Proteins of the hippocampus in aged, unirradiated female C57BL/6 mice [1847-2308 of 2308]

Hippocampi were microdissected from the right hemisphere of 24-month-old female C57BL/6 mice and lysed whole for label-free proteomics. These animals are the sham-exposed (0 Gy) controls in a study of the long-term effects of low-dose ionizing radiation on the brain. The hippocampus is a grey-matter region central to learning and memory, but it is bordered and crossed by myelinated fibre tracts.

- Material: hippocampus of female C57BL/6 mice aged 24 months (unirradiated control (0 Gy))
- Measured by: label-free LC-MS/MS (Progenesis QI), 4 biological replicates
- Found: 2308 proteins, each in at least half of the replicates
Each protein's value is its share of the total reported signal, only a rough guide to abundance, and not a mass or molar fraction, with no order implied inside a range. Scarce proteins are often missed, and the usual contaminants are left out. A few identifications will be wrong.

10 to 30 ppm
- Adrm1
- Ak2
- Anp32b
- Bcap29
- Brsk1
- Bzw1
- C4b
- Cbx3
- Cd99l2
- Chmp7
- Clstn1
- Cpne5/Cpne8
- Cryzl2
- Dag1
- Dbt
- Dcun1d1
- Dhrs7
- Emc1
- Emd
- Gga3
- Gripap1
- Grpel1
- Gstk1
- Isoc1
- Kng1
- Mras
- Nagk
- Ocrl
- Pfas
- Ppp1r2
- Ppp1r21
- Pspc1
- Ptpra
- Rab15
- Rab8a
- Retreg2
- Slc25a1
- Smap2
- Stk32c
- Stx4
- Tiprl
- Ttyh3
- Uqcc2
- Vac14
- Vamp7
- Vti1a

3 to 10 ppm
- ATP-binding cassette sub-family D member 3 (Abcd3)
- ATP-binding cassette sub-family E member 1 (Abce1)
- Palmitoyl-protein thioesterase ABHD10, mitochondrial (Abhd10)
- MGI Symbol (Abhd14b)
- Short-chain specific acyl-CoA dehydrogenase, mitochondrial (Acads)
- Arf-GAP with coiled-coil, ANK repeat and PH domain-containing protein 2 (Acap2)
- Acetyl-CoA acetyltransferase, cytosolic (Acat2)
- Acetylcholinesterase (Ache)
- Acetyl-coenzyme A synthetase, cytoplasmic (Acss2)
- MGI Symbol (Acy1)
- AarF domain-containing protein kinase 1 (Adck1)
- Arf-GAP with GTPase, ANK repeat and PH domain-containing protein 2 (Agap2)
- 1-acyl-sn-glycerol-3-phosphate acyltransferase delta (Agpat4)
- Delta-1-pyrroline-5-carboxylate synthase (Aldh18a1)
- Aldehyde dehydrogenase X, mitochondrial (Aldh1b1)
- Aldehyde dehydrogenase family 3 member B1 (Aldh3b1)
- APC membrane recruitment protein 2 (Amer2)
- Amyloid-beta A4 precursor protein-binding family A member 1 (Apba1/Apba2)
- Apoptosis inhibitor 5 (Api5)
- Amyloid beta precursor like protein 1 (Aplp1)
- Amyloid beta precursor like protein 2 (Aplp2)
- DCC-interacting protein 13-beta (Appl2)
- Adenine phosphoribosyltransferase (Aprt)
- Rho GTPase-activating protein 44 (Arhgap44/Arhgap17)
- Rho guanine nucleotide exchange factor 2 (Arhgef2)
- ADP-ribosylation factor-like protein 1 (Arl1)
- ADP-ribosylation factor-like protein 2 (Arl2)
- Damage-control phosphatase ARMT1 (Armt1)
- MGI Symbol (Asap2)
- Ubiquitin-like-conjugating enzyme ATG3 (Atg3)
- Atlastin-2 (Atl2)
- Probable phospholipid-transporting ATPase IIA (Atp9a)
- Ataxin-2-like protein (Atxn2l)
- B-cell receptor-associated protein 31 (Bcap31)
- MGI Symbol (Bckdha)
- 2-oxoisovalerate dehydrogenase subunit beta, mitochondrial (Bckdhb)
- Flavin reductase (NADPH) (Blvrb)
- Mitotic checkpoint protein BUB3 (Bub3)
- Voltage-dependent calcium channel subunit alpha-2/delta-3 (Cacna2d3)
- Calcium/calmodulin-dependent protein kinase kinase 1 (Camkk1)
- Calcium/calmodulin-dependent protein kinase kinase 2 (Camkk2)
- Calpain-1 catalytic subunit (Capn1)
- Peripheral plasma membrane protein CASK (Cask)
- Cerebellin-1 (Cbln1)
- 3-oxoacyl-[acyl-carrier-protein] reductase (Cbr4)
- Cell cycle and apoptosis regulator protein 2 (Ccar2)
- MGI Symbol (Ccdc136)
- Coiled-coil domain-containing protein 22 (Ccdc22)
- PAT complex subunit CCDC47 (Ccdc47)
- Coiled-coil domain-containing protein 6 (Ccdc6)
- Serine/threonine-protein kinase MRCK beta (Cdc42bpb)
- Cdc42 effector protein 4 (Cdc42ep4)
- CUGBP Elav-like family member 1 (Celf1)
- MGI Symbol (Chat)
- Chromogranin-A (Chga)
- MGI Symbol (Ciapin1)
- CDGSH iron-sulfur domain-containing protein 2 (Cisd2)
- MGI Symbol (Ckap5)
- Chloride intracellular channel protein 1 (Clic1)
- Chloride intracellular channel protein 6 (Clic6)
- MGI Symbol (Clip1)
- Calmin (Clmn)
- MGI Symbol (Cmas)
- MGI Symbol (Cntfr)
- Bifunctional coenzyme A synthase (Coasy)
- 2-methoxy-6-polyprenyl-1,4-benzoquinol methylase, mitochondrial (Coq5)
- Coronin-2B (Coro2b)
- Copine-2 (Cpne2)
- Carnitine O-palmitoyltransferase 1, liver isoform (Cpt1a)
- Cathepsin Z (Ctsz)
- CUE domain-containing protein 2 (Cuedc2)
- Cholesterol 24-hydroxylase (Cyp46a1)
- Diacylglycerol lipase-alpha (Dagla)
- DAZ-associated protein 1 (Dazap1)
- Serine/threonine-protein kinase DCLK2 (Dclk2)
- MGI Symbol (Ddx17)
- ATP-dependent RNA helicase DDX42 (Ddx42)
- Diacylglycerol kinase epsilon (Dgke)
- MGI Symbol (Dgkg)
- Diacylglycerol kinase theta (Dgkq)
- ATP-dependent RNA helicase DHX15 (Dhx15)
- DIS3-like exonuclease 2 (Dis3l2)
- DnaJ homolog subfamily A member 1 (Dnaja1)
- DnaJ homolog subfamily A member 4 (Dnaja4)
- DnaJ homolog subfamily B member 6 (Dnajb6)
- Dynein axonemal light chain 1 (Dnal1)
- MGI Symbol (Dnm2)
- Protein dpy-30 homolog (Dpy30)
- Enoyl-CoA delta isomerase 2 (Eci2/Eci3)
- Eukaryotic translation initiation factor 2 subunit 2 (Eif2s2)
- Eukaryotic translation initiation factor 3 subunit M (Eif3m)
- MGI Symbol (Eif4g2)
- ELAV-like protein 2 (Elavl2/Elavl4/Elavl3)
- Engulfment and cell motility protein 2 (Elmo2)
- ER membrane protein complex subunit 8 (Emc8)
- Echinoderm microtubule-associated protein-like 2 (Eml2)
- ENSMUSP00000042285
- ENSMUSP00000114151
- Ephrin type-B receptor 2 (Ephb2/Ephb1)
- Epsin-2 (Epn2)
- MGI Symbol (Exoc5)
- Constitutive coactivator of PPAR-gamma-like protein 1 (FAM120A)
- Protein FAM131B (Fam131b)
- Protein FAM177A1 (Fam177a1)
- Fibrinogen alpha chain (Fga)
- Fibrinogen beta chain (Fgb)
- Fibroblast growth factor 1 (Fgf1)
- Fibrinogen gamma chain (Fgg)
- Peptidyl-prolyl cis-trans isomerase FKBP5 (Fkbp5)
- FAD synthase (Flad1)
- Formin-binding protein 1 (Fnbp1)
- Protein farnesyltransferase/geranylgeranyltransferase type-1 subunit alpha (Fnta)
- FSD1-like protein (Fsd1l)
- Galactokinase (Galk1)
- Trifunctional purine biosynthetic protein adenosine-3 (Gart)
- Glycerophosphodiester phosphodiesterase 1 (Gde1)
- Elongation factor G, mitochondrial (Gfm1)
- Gap junction gamma-3 protein (Gjc3)
- GDP-mannose 4,6 dehydratase (Gmds)
- Mannose-1-phosphate guanylyltransferase catalytic subunit beta (Gmppb)
- MGI Symbol (Gnal)
- Alanine aminotransferase 1 (Gpt)
- Glutamate receptor ionotropic, delta-2 (Grid2)
- MGI Symbol (Gucy1a2)
- Guanylate cyclase soluble subunit beta-1 (Gucy1b1)
- Holocytochrome c-type synthase (Hccs)
- Heterogeneous nuclear ribonucleoprotein F (Hnrnpf)
- Heterogeneous nuclear ribonucleoprotein M (Hnrnpm)
- MGI Symbol (Hnrnpr)
- Homer protein homolog 3 (Homer3)
- Haptoglobin (Hp)
- Serine protease HTRA2, mitochondrial (Htra2)
- MGI Symbol (Huwe1)
- Iron-sulfur cluster assembly factor IBA57, mitochondrial (Iba57)
- MGI Symbol (Ide)
- MGI Symbol (Idi1)
- Interleukin enhancer-binding factor 3 (Ilf3)
- MGI Symbol (Ipo9)
- MGI Symbol (Iqsec1)
- Immunity-related GTPase family Q protein (Irgq)
- Inositol-3-phosphate synthase 1 (Isyna1)
- Integrin beta-8 (Itgb8)
- Inter-alpha-trypsin inhibitor heavy chain H3 (Itih3)
- MGI Symbol (Kcnma1)
- BTB/POZ domain-containing protein KCTD16 (Kctd16)
- KIF-binding protein (Kifbp)
- Importin subunit alpha-5 (Kpna1)
- MGI Symbol (Kpna4)
- Leucine--tRNA ligase, cytoplasmic (Lars1)
- Leucine-rich repeat LGI family member 3 (Lgi3)
- Vesicular integral-membrane protein VIP36 (Lman2)
- Leucyl-cystinyl aminopeptidase (Lnpep)
- Lysophospholipid acyltransferase LPCAT4 (Lpcat4)
- Leucine-rich repeat-containing protein 47 (Lrrc47)
- MGI Symbol (Lrrc57)
- Putative RNA-binding protein Luc7-like 2 (Luc7l2)
- Protein LZIC (Lzic)
- Leucine zipper transcription factor-like protein 1 (Lztfl1)
- MGI Symbol (Macf1)
- MGI Symbol (Map2k2)
- MGI Symbol (Mapt)
- Methionine aminopeptidase 2 (Metap2)
- Methyltransferase-like 26 (Mettl26)
- Ubiquitin carboxyl-terminal hydrolase MINDY-1 (Mindy1)
- MOB kinase activator 1B (Mob1b/Mob1a)
- Ribosome-recycling factor, mitochondrial (Mrrf)
- Myotrophin (Mtpn)
- Protein MTSS 2 (Mtss2)
- N-alpha-acetyltransferase 16, NatA auxiliary subunit (Naa16)
- N-acetylneuraminate-9-phosphate synthase (Nans)
- NADH dehydrogenase [ubiquinone] 1 alpha subcomplex assembly factor 4 (Ndufaf4)
- Neogenin (Neo1)
- NHL repeat-containing protein 2 (Nhlrc2)
- Magnesium transporter NIPA1 (Nipa1)
- Nischarin (Nisch)
- Nucleoside diphosphate kinase 3 (Nme3)
- MGI Symbol (Nos1)
- Ribosyldihydronicotinamide dehydrogenase [quinone] (Nqo2)
- MGI Symbol (Nras)
- Neuropilin-1 (Nrp1)
- Cleavage and polyadenylation specificity factor subunit 5 (Nudt21)
- 5-oxoprolinase (Oplah)
- Oxysterol-binding protein-related protein 2 (Osbpl2)
- MGI Symbol (Osbpl8)
- Osteoclast-stimulating factor 1 (Ostf1)
- Peptidyl-glycine alpha-amidating monooxygenase (Pam)
- Programmed cell death protein 5 (Pdcd5)
- MGI Symbol (Pdp1)
- Pyruvate dehydrogenase phosphatase regulatory subunit, mitochondrial (Pdpr)
- Prefoldin subunit 5 (Pfdn5)
- Prefoldin subunit 6 (Pfdn6)
- Serine/threonine-protein phosphatase PGAM5, mitochondrial (Pgam5)
- CDP-diacylglycerol--glycerol-3-phosphate 3-phosphatidyltransferase, mitochondrial (Pgs1)
- 14 kDa phosphohistidine phosphatase (Phpt1)
- 1-phosphatidylinositol 4,5-bisphosphate phosphodiesterase delta-1 (Plcd1)
- 1-phosphatidylinositol 4,5-bisphosphate phosphodiesterase eta-2 (Plch2)
- Inactive phospholipase C-like protein 2 (Plcl2)
- Phospholipid phosphatase-related protein type 2 (Plppr2)
- Plexin-B2 (Plxnb2)
- Phosphomannomutase 2 (Pmm2)
- Mitochondrial-processing peptidase subunit alpha (Pmpca)
- Protein phosphatase PTC7 homolog (Pptc7)
- MGI Symbol (Prmt5)
- Protein arginine N-methyltransferase 8 (Prmt8)
- Pre-mRNA-processing factor 19 (Prpf19)
- 26S proteasome non-ATPase regulatory subunit 8 (Psmd8)
- Proteasome activator complex subunit 3 (Psme3)
- Tyrosine-protein phosphatase non-receptor type 23 (Ptpn23)
- Ras-related protein Rab-11A (Rab11a)
- Ras-related protein Rab-27B (Rab27b)
- Ras-related protein Rab-39B (Rab39b/Rab39a)
- Rab3 GTPase-activating protein catalytic subunit (Rab3gap1)
- MGI Symbol (Rab3gap2)
- Rab GTPase-binding effector protein 1 (Rabep1)
- Histone-binding protein RBBP4 (Rbbp4/Rbbp7)
- Receptor expression-enhancing protein 1 (Reep1)
- MGI Symbol (Reps2)
- Regulator of G-protein signaling 14 (Rgs14)
- Mitochondrial Rho GTPase 2 (Rhot2)
- Retinaldehyde-binding protein 1 (Rlbp1)
- RING finger protein 141 (Rnf141)
- RNA-binding protein Ro60 (RO60)
- Ras-related GTP-binding protein A (Rraga/Rragb)
- MGI Symbol (Rsu1)
- MGI Symbol (Rtn4ip1)
- SAP domain-containing ribonucleoprotein (Sarnp)
- MGI Symbol (Scyl2)
- Syntenin-1 (Sdcbp)
- Protein SEC13 homolog (Sec13)
- Translocation protein SEC62 (Sec62)
- Protein sel-1 homolog 1 (Sel1l)
- Protein Shroom2 (Shroom2/Shroom4)
- MGI Symbol (Sik3)
- NAD-dependent protein deacylase sirtuin-5, mitochondrial (Sirt5)
- Mitochondrial carnitine/acylcarnitine carrier protein (Slc25a20)
- Mitochondrial uncoupling protein 4 (Slc25a27)
- MGI Symbol (Slc25a51)
- Long-chain fatty acid transport protein 1 (Slc27a1)
- Band 3 anion transport protein (Slc4a1)
- MGI Symbol (Slc4a3)
- Electroneutral sodium bicarbonate exchanger 1 (Slc4a8)
- Protein-lysine N-trimethyltransferase SMYD5 (Smyd5)
- U1 small nuclear ribonucleoprotein A (Snrpa)
- U2 small nuclear ribonucleoprotein A' (Snrpa1)
- Small nuclear ribonucleoprotein-associated protein N (Snrpn)
- Testican-2 (Spock2)
- MGI Symbol (Sptb)
- MGI Symbol (Srpk2)
- MGI Symbol (Srsf4)
- MGI Symbol (Srsf5)
- Serine/arginine-rich splicing factor 7 (Srsf7)
- Stromal interaction molecule 1 (Stim1)
- Striatin-3 (Strn3)
- MGI Symbol (Stt3b)
- Sulfite oxidase, mitochondrial (Suox)
- Synapse-associated protein 1 (Syap1)
- Synaptopodin (Synpo)
- Synaptotagmin-10 (Syt10)
- Transgelin (Tagln)
- Tubulin-specific chaperone D (Tbcd)
- Transcription elongation factor A protein 1 (Tcea1)
- Tudor and KH domain-containing protein (Tdrkh)
- Transferrin receptor protein 1 (Tfrc)
- Tyrosine 3-monooxygenase (Th)
- Protein THEM6 (Them6)
- MGI Symbol (Tnpo2)
- Transportin-3 (Tnpo3)
- CCA tRNA nucleotidyltransferase 1, mitochondrial (Trnt1)
- MGI Symbol (Tssc1)
- MGI Symbol (Ttc39c)
- Transthyretin (Ttr)
- Tubulin alpha-8 chain (Tuba8)
- Tumor suppressor candidate 2 (Tusc2)
- Thioredoxin domain-containing protein 5 (Txndc5)
- Ubiquitin-associated protein 2-like (Ubap2l)
- Ubiquitin domain-containing protein UBFD1 (Ubfd1)
- Ubiquitin carboxyl-terminal hydrolase isozyme L5 (Uchl5)
- Ubiquitin recognition factor in ER-associated degradation protein 1 (Ufd1)
- Regulator of nonsense transcripts 1 (Upf1)
- Uroporphyrinogen decarboxylase (Urod)
- Ubiquitin carboxyl-terminal hydrolase 15 (Usp15)
- Neurosecretory protein VGF (Vgf)
- Vitamin K epoxide reductase complex subunit 1-like protein 1 (Vkorc1l1)
- Vacuolar protein sorting-associated protein 53 homolog (Vps53)
- MGI Symbol (Zranb2)

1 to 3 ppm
- ATP-dependent translocase ABCB1 (Abcb1b/Abcb4)
- Angiotensin-converting enzyme (Ace)
- Lysophosphatidic acid phosphatase type 6 (Acp6)
- Rabankyrin-5 (Ankfy1)
- Rho GTPase-activating protein 26 (Arhgap26)
- Rho GTPase-activating protein 35 (Arhgap35)
- MGI Symbol (Arhgef7)
- Ubiquitin-like modifier-activating enzyme ATG7 (Atg7)
- Calcium-binding protein 39-like (Cab39l)
- Mitochondrial potassium channel (Ccdc51)
- Centrosomal protein of 76 kDa (Cep76)
- Craniofacial development protein 1 (Cfdp1)
- MGI Symbol (Chm)
- CDGSH iron-sulfur domain-containing protein 3, mitochondrial (Cisd3)
- MGI Symbol (Clasp1)
- C-type lectin domain family 2 member L (Clec2l)
- Connector enhancer of kinase suppressor of ras 2 (Cnksr2)
- Palmitoyl thioesterase CPT1C (Cpt1c)
- Diacylglycerol lipase-beta (Daglb)
- Triacylglycerol hydrolase DDHD2 (Ddhd2)
- Protein DDI1 homolog 2 (Ddi2)
- D-dopachrome decarboxylase (Ddt)
- Protein DEK (Dek)
- DENN domain-containing protein 10 (Dennd10)
- Diacylglycerol kinase zeta (Dgkz)
- DnaJ homolog subfamily B member 1 (Dnajb1)
- MGI Symbol (Dock9)
- MGI Symbol (Eif2b3)
- Echinoderm microtubule-associated protein-like 1 (Eml1)
- Autotaxin (Enpp2)
- ENSMUSP00000098511
- Protein 4.1 (Epb41)
- ERO1-like protein alpha (Ero1a/Ero1b)
- Extended synaptotagmin-1 (Esyt1)
- FAS-associated factor 1 (Faf1)
- Fucose mutarotase (Fuom)
- Geranylgeranyl pyrophosphate synthase (Ggps1)
- 5'-deoxynucleotidase HDDC2 (Hddc2)
- Huntingtin-interacting protein 1 (Hip1)
- Homer protein homolog 1 (Homer1)
- MGI Symbol (Inf2)
- Phosphatidylinositol 4,5-bisphosphate 5-phosphatase A (Inpp5j)
- Importin-4 (Ipo4)
- Uncharacterized protein KIAA1671 (Kiaa1671)
- MGI Symbol (Ktn1)
- Plastin-2 (Lcp1)
- Leucine-rich repeat LGI family member 2 (Lgi2)
- Phospholysine phosphohistidine inorganic pyrophosphate phosphatase (Lhpp)
- Volume-regulated anion channel subunit LRRC8A (Lrrc8a)
- ADP-ribose glycohydrolase MACROD2 (Macrod2)
- Cell surface glycoprotein MUC18 (Mcam)
- Ubiquitin carboxyl-terminal hydrolase MINDY-2 (Mindy2)
- MGI Symbol (Mink1)
- Phosphatidylinositol-3,5-bisphosphate 3-phosphatase MTMR2 (Mtmr2)
- Serine/threonine-protein kinase mTOR (Mtor)
- Myosin-9 (Myh9)
- MGI Symbol (Myo18a)
- Unconventional myosin-Id (Myo1d)
- Nuclear distribution protein nudE-like 1 (Ndel1/Nde1)
- 7-methylguanosine phosphate-specific 5'-nucleotidase (Nt5c3b)
- U8 snoRNA-decapping enzyme (Nudt16)
- ADP-sugar pyrophosphatase (Nudt5)
- Olfactory marker protein (Omp)
- InaD-like protein (Patj)
- [Pyruvate dehydrogenase (acetyl-transferring)] kinase isozyme 1, mitochondrial (Pdk1)
- Peroxisomal membrane protein PEX14 (Pex14)
- Membrane-associated phosphatidylinositol transfer protein 2 (Pitpnm2)
- Protein phosphatase 1G (Ppm1g)
- Phosphatidylinositol 3,4,5-trisphosphate-dependent Rac exchanger 1 protein (Prex1)
- Tyrosine-protein phosphatase non-receptor type 5 (Ptpn5)
- Glutamine--tRNA ligase (Qars1)
- Ras GTPase-activating protein 3 (Rasa3)
- Reticulocalbin-1 (Rcn1)
- RELT-like protein 2 (Rell2)
- MGI Symbol (Rptor)
- Sarcosine dehydrogenase, mitochondrial (Sardh)
- MGI Symbol (Sec24b)
- Alpha-1-antitrypsin 1-5 (Serpina1e)
- Splicing factor 3A subunit 1 (Sf3a1)
- Small G protein signaling modulator 1 (Sgsm1)
- Sodium-dependent phosphate transporter 2 (Slc20a2)
- Sodium-dependent dopamine transporter (Slc6a3)
- Syntaphilin (Snph)
- Sorting nexin-17 (Snx17)
- C-Jun-amino-terminal kinase-interacting protein 4 (Spag9)
- SPARC (Sparc)
- Sulfide:quinone oxidoreductase, mitochondrial (Sqor)
- Synaptotagmin-6 (Syt6)
- Protein-glutamine gamma-glutamyltransferase 2 (Tgm2)
- MGI Symbol (Tmem55b)
- Tenascin (Tnc)
- Tensin-3 (Tns3/Tns2)
- MGI Symbol (Tpr)
- E3 ubiquitin-protein ligase TRIM9 (Trim9)
- Tetratricopeptide repeat protein 1 (Ttc1)
- Ubiquitin-conjugating enzyme E2 Q2 (Ube2q2/Ube2q1)
- MGI Symbol (Vcpip1)
- Vacuolar protein sorting-associated protein 51 homolog (Vps51)
- WASH complex subunit 2 (Washc2)
- MGI Symbol (Wnk2)

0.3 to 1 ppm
- MGI Symbol (Ablim1)
- Actin-binding LIM protein 2 (Ablim2)
- Ankyrin repeat domain-containing protein 63 (Ankrd63)
- Carbonic anhydrase 1 (Ca1)
- Voltage-dependent calcium channel subunit alpha-2/delta-2 (Cacna2d2)
- Atypical kinase COQ8A, mitochondrial (Coq8a)
- Cleavage and polyadenylation specificity factor subunit 7 (Cpsf7)
- CTP synthase 1 (Ctps1/Ctps2)
- Alpha-ketoglutarate-dependent dioxygenase FTO (Fto)
- Gamma-aminobutyric acid receptor subunit alpha-3 (Gabra3)
- Porphobilinogen deaminase (Hmbs)
- 11-beta-hydroxysteroid dehydrogenase 1 (Hsd11b1)
- Murinoglobulin-1 (Mug1)
- Serine/threonine-protein phosphatase 6 regulatory subunit 3 (Ppp6r3)
- MGI Symbol (Rin1)
- RING finger protein 214 (Rnf214)
- Sec1 family domain-containing protein 1 (Scfd1)
- MGI Symbol (Slc6a5)
- Tripartite motif-containing protein 3 (Trim3)
- E3 ubiquitin-protein ligase UBR4 (Ubr4)
- Vacuolar protein sorting-associated protein 33A (Vps33a)
- Vacuolar protein sorting-associated protein 37C (Vps37c)
- CAAX prenyl protease 1 homolog (Zmpste24)

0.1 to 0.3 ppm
- Aspartyl/asparaginyl beta-hydroxylase (Asph)
- Beta-chimaerin (Chn2)
- Epidermal growth factor receptor kinase substrate 8-like protein 2 (Eps8l2)
- MGI Symbol (Mtss1)
- RAS guanyl-releasing protein 2 (Rasgrp2)
- Ubiquitin carboxyl-terminal hydrolase 11 (Usp11)

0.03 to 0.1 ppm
- MGI Symbol (Adcy2)
- Protein phosphatase 1 regulatory subunit 17 (Ppp1r17)